Plasmodium falciparum carnosine N-methyltransferase (PF3D7_0309300) [O77329]

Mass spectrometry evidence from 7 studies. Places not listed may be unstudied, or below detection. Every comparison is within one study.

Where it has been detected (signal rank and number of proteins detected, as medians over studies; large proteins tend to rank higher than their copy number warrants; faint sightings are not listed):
• gametocytes [no. 580 of 4300 (1 study)]
• cultured cells [no. 990 of 3800 (2 studies, 500 to 1500)]
• asexual blood stage (Plasmodium falciparum with Homo sapiens) [no. 1800 of 5900 (1 study)]
• stage V gametocytes [no. 1400 of 2300 (1 study)]
• cultured cells (Plasmodium falciparum with Homo sapiens) [no. 1600 of 2600 (1 study)]

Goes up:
• GID2 knockout vs wild type, in Plasmodium falciparum parasites in cultured human red blood cells, whole cell lysate: 1.7x (n=5)

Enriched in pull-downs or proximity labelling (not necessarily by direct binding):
• PHD2-GFP pull-down vs control beads, in GFP-trap pull-downs from nuclear extract of mixed-stage asexual Plasmodium falciparum 3D7 parasites: 7.2x (n=4)
• PfSAMS-GFP-BirA pull-down vs wild-type NF54 control pull-down, in streptavidin pull-downs from schizont-stage Plasmodium falciparum NF54 parasites cultured in human erythrocytes: quantified only in PfSAMS BioID (n=3)